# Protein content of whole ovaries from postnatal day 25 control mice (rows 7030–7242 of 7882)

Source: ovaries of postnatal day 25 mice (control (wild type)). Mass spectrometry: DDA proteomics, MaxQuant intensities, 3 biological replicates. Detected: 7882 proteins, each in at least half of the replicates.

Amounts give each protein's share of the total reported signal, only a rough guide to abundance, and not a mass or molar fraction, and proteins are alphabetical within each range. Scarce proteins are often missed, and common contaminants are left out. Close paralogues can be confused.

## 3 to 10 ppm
gene	name
Abcc9	ATP-binding cassette sub-family C member 9
Abl1	Tyrosine-protein kinase ABL1
Actr3b	Actin-related protein 3B
Adgra3	Adhesion G protein-coupled receptor A3
Adipoq	Adiponectin
Aff3	AF4/FMR2 family member 3
Afg1l	AFG1-like ATPase
Angpt2	Angiopoietin-2
Ankrd27	Ankyrin repeat domain-containing protein 27
Ap4b1	AP-4 complex subunit beta-1
Ap5z1	AP-5 complex subunit zeta-1
Apba1	Amyloid-beta A4 precursor protein-binding family A member 1
Apc	Adenomatous polyposis coli protein
Arhgap26	Rho GTPase-activating protein 26
Arhgap32	Rho GTPase-activating protein 32
Arrb2	Beta-arrestin-2
Atg4a	Cysteine protease ATG4A
Atg4c	Cysteine protease ATG4C
Becn1	Beclin-1
Bmpr1a	Bone morphogenetic protein receptor type-1A
C8b	Complement component C8 beta chain
Cacna2d2	Voltage-dependent calcium channel subunit alpha-2/delta-2
Camsap2	Calmodulin-regulated spectrin-associated protein 2
CB068_MOUSE	UPF0561 protein C2orf68 homolog
CC033_MOUSE	Protein C3orf33 homolog
Ccdc137	Coiled-coil domain-containing protein 137
Ccdc77	Coiled-coil domain-containing protein 77
Ccdc85c	Coiled-coil domain-containing protein 85C
Cd1d1	Antigen-presenting glycoprotein CD1d1
Cd302	CD302 antigen
Cdr2l	Cerebellar degeneration-related protein 2-like
Cdt1	DNA replication factor Cdt1
Cenpp	Centromere protein P
Cep120	Centrosomal protein of 120 kDa
Cep41	Centrosomal protein of 41 kDa
Cep78	Centrosomal protein of 78 kDa
Chil3	Chitinase-like protein 3
Chuk	Inhibitor of nuclear factor kappa-B kinase subunit alpha
Cir1	Corepressor interacting with RBPJ 1
Clcn2	Chloride channel protein 2
Clstn1	Calsyntenin-1
Cop1	E3 ubiquitin-protein ligase COP1
Cox11	Cytochrome c oxidase assembly protein COX11, mitochondrial
Crybg3	Beta/gamma crystallin domain-containing protein 3
Ctnnbip1	Beta-catenin-interacting protein 1
Cyp2d11	Cytochrome P450 2D11
Dcaf10	DDB1- and CUL4-associated factor 10
Dclk1	Serine/threonine-protein kinase DCLK1
Ddx52	Probable ATP-dependent RNA helicase DDX52
Dennd11	DENN domain-containing protein 11
Dhcr24	Delta(24)-sterol reductase
Dhx40	Probable ATP-dependent RNA helicase DHX40
Dhx57	Putative ATP-dependent RNA helicase DHX57
Diaph3	Protein diaphanous homolog 3
Dlgap5	Disks large-associated protein 5
Dmac2	Distal membrane-arm assembly complex protein 2
Dmtn	Dematin
Dock2	Dedicator of cytokinesis protein 2
Dsg2	Desmoglein-2
Ehbp1l1	EH domain-binding protein 1-like protein 1
Emx2	Homeobox protein EMX2
Epc1	Enhancer of polycomb homolog 1
Ercc5	DNA excision repair protein ERCC-5
Evc2	Limbin
F9	Coagulation factor IX
Fbp2	Fructose-1,6-bisphosphatase isozyme 2
Fbxo11	F-box only protein 11
Ferry3	FERRY endosomal RAB5 effector complex subunit 3
Fras1	Extracellular matrix organizing protein FRAS1
Frmd4a	FERM domain-containing protein 4A
Glce	D-glucuronyl C5-epimerase
Gon4l	GON-4-like protein
Gpc6	Glypican-6
Gprc5c	G-protein coupled receptor family C group 5 member C
Gtf3c6	General transcription factor 3C polypeptide 6
Hace1	E3 ubiquitin-protein ligase HACE1
Hbp1	HMG box-containing protein 1
Hebp2	Heme-binding protein 2
Hexd	Hexosaminidase D
Hps6	BLOC-2 complex member HPS6
Ice2	Little elongation complex subunit 2
Ift46	Intraflagellar transport protein 46 homolog
Igf1	Insulin-like growth factor 1
Igfbp6	Insulin-like growth factor-binding protein 6
Iglc2	Ig lambda-2 chain C region
Ing1	Inhibitor of growth protein 1
Ino80	Chromatin-remodeling ATPase INO80
Kbtbd4	Kelch repeat and BTB domain-containing protein 4
Kiaa1671	Uncharacterized protein KIAA1671
Kif1c	Kinesin-like protein KIF1C
Kif23	Kinesin-like protein KIF23
Kmt2c	Histone-lysine N-methyltransferase 2C
Ldb3	LIM domain-binding protein 3
Ldlr	Low-density lipoprotein receptor
Lmbrd2	G-protein coupled receptor-associated protein LMBRD2
Lpin1	Phosphatidate phosphatase LPIN1
Lrrc75a	Leucine-rich repeat-containing protein 75A
Mcrs1	Microspherule protein 1
Mctp1	Multiple C2 and transmembrane domain-containing protein 1
Med7	Mediator of RNA polymerase II transcription subunit 7
Mettl15	12S rRNA N(4)-cytidine methyltransferase METTL15
Mllt3	Protein AF-9
Mmadhc	Cobalamin trafficking protein CblD
Mpeg1	Macrophage-expressed gene 1 protein
Mtfp1	Mitochondrial fission process protein 1
Mto1	5-taurinomethyluridine-[tRNA] synthase subunit MTO1, mitochondrial
Myo19	Unconventional myosin-XIX
Nacc2	Nucleus accumbens-associated protein 2
Nfatc3	Nuclear factor of activated T-cells, cytoplasmic 3
Npat	Protein NPAT
Nr2c2ap	Nuclear receptor 2C2-associated protein
Nr2f6	Nuclear receptor subfamily 2 group F member 6
Nrde2	Nuclear exosome regulator NRDE2
Nudt12	NAD-capped RNA hydrolase NUDT12
Nudt13	NAD(P)H pyrophosphatase NUDT13, mitochondrial
Patj	InaD-like protein
Patl2	Protein PAT1 homolog 2
Pcgf6	Polycomb group RING finger protein 6
Pdcd2l	Programmed cell death protein 2-like
Pde3a	cGMP-inhibited 3',5'-cyclic phosphodiesterase 3A
Pex13	Peroxisomal membrane protein PEX13
Phf11	PHD finger protein 11
Pik3cd	Phosphatidylinositol 4,5-bisphosphate 3-kinase catalytic subunit delta isoform
Pik3r2	Phosphatidylinositol 3-kinase regulatory subunit beta
Pikfyve	1-phosphatidylinositol 3-phosphate 5-kinase
Pkp2	Plakophilin-2
Pm20d1	N-fatty-acyl-amino acid synthase/hydrolase PM20D1
Polr1h	DNA-directed RNA polymerase I subunit RPA12
Pop4	Ribonuclease P protein subunit p29
Prag1	Inactive tyrosine-protein kinase PRAG1
Prph	Peripherin
Psd3	PH and SEC7 domain-containing protein 3
Pwwp2a	PWWP domain-containing protein 2A
R3hcc1l	Coiled-coil domain-containing protein R3HCC1L
Rab29	Ras-related protein Rab-7L1
Rad17	Cell cycle checkpoint protein RAD17
Rassf4	Ras association domain-containing protein 4
Rassf8	Ras association domain-containing protein 8
Rbl2	Retinoblastoma-like protein 2
Rce1	CAAX prenyl protease 2
Reep1	Receptor expression-enhancing protein 1
Rex1bd	Required for excision 1-B domain-containing protein
Rgs19	Regulator of G-protein signaling 19
Rmnd1	Required for meiotic nuclear division protein 1 homolog
Rnf138	E3 ubiquitin-protein ligase RNF138
Rnf216	E3 ubiquitin-protein ligase RNF216
Rnf34	E3 ubiquitin-protein ligase RNF34
Sapcd2	Suppressor APC domain-containing protein 2
Scara3	Scavenger receptor class A member 3
Scara5	Scavenger receptor class A member 5
Scly	Selenocysteine lyase
Serpina10	Protein Z-dependent protease inhibitor
Sfmbt1	Scm-like with four MBT domains protein 1
Sharpin	Sharpin
Shcbp1	SHC SH2 domain-binding protein 1
Sipa1l2	Signal-induced proliferation-associated 1-like protein 2
Ska3	SKA complex subunit 3
Ski	Ski oncogene
Slc11a2	Natural resistance-associated macrophage protein 2
Slc25a30	Kidney mitochondrial carrier protein 1
Slc25a46	Mitochondrial outer membrane protein SLC25A46
Slc66a2	Solute carrier family 66 member 2
Slc9a3	Sodium/hydrogen exchanger 3
Slco3a1	Solute carrier organic anion transporter family member 3A1
Smcr8	Guanine nucleotide exchange protein SMCR8
Sncg	Gamma-synuclein
Spag5	Sperm-associated antigen 5
Ssbp2	Single-stranded DNA-binding protein 2
St7l	Suppressor of tumorigenicity 7 protein-like
Stk11	Serine/threonine-protein kinase STK11
Stxbp5	Syntaxin-binding protein 5
Supt20h	Transcription factor SPT20 homolog
Syngr3	Synaptogyrin-3
Tbc1d12	TBC1 domain family member 12
Tbx2	T-box transcription factor TBX2
Tcf7l2	Transcription factor 7-like 2
Tent2	Poly(A) RNA polymerase GLD2
Tgfbrap1	Transforming growth factor-beta receptor-associated protein 1
Tgif1	Homeobox protein TGIF1
Tgif2	Homeobox protein TGIF2
Tinf2	TERF1-interacting nuclear factor 2
Tlr3	Toll-like receptor 3
Tmem132a	Transmembrane protein 132A
Tmem231	Transmembrane protein 231
Tmem51	Transmembrane protein 51
Tmem68	DGAT1/2-independent enzyme synthesizing storage lipids
Tmod1	Tropomodulin-1
Tmtc2	Protein O-mannosyl-transferase TMTC2
Tnk2	Activated CDC42 kinase 1
Tp53	Cellular tumor antigen p53
Tprn	Taperin
Tpst1	Protein-tyrosine sulfotransferase 1
Tpst2	Protein-tyrosine sulfotransferase 2
Traf3ip1	TRAF3-interacting protein 1
Trim41	E3 ubiquitin-protein ligase TRIM41
Trmt11	tRNA (guanine(10)-N(2))-methyltransferase TRMT11
Trpm7	Transient receptor potential cation channel subfamily M member 7
Tut1	Speckle targeted PIP5K1A-regulated poly(A) polymerase
Tysnd1	Peroxisomal leader peptide-processing protease
Unc93b1	Protein unc-93 homolog B1
Upk1b	Uroplakin-1b
Usp3	Ubiquitin carboxyl-terminal hydrolase 3
Vamp5	Vesicle-associated membrane protein 5
Vangl1	Vang-like protein 1
Vangl2	Vang-like protein 2
Wdr20	WD repeat-containing protein 20
Wdr54	WD repeat-containing protein 54
Wdr90	WD repeat-containing protein 90
Zbtb45	Zinc finger and BTB domain-containing protein 45
Zc3h10	Zinc finger CCCH domain-containing protein 10
Zgrf1	5'-3' DNA helicase ZGRF1
Znf503	Zinc finger protein 503
Znf740	Zinc finger protein 740